rpmC – Large ribosomal subunit protein uL29, Clostridioides difficile

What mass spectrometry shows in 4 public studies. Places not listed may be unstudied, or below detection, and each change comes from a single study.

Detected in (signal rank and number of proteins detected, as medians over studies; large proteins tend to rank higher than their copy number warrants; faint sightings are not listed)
  cultured cells — rank 23 of 1600 (3 studies, 7 to 23)
  cultured cells (Clostridioides difficile with Agathobacter rectalis) — rank 38 of 1700 (1 study)

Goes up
  co-culture with Bifidobacterium longum (separated by transwell membrane, 10 h) vs monoculture — Clostridioides difficile ATCC 9689 cells grown in RCM medium in a transwell bottom chamber — 1.8-fold (n=4)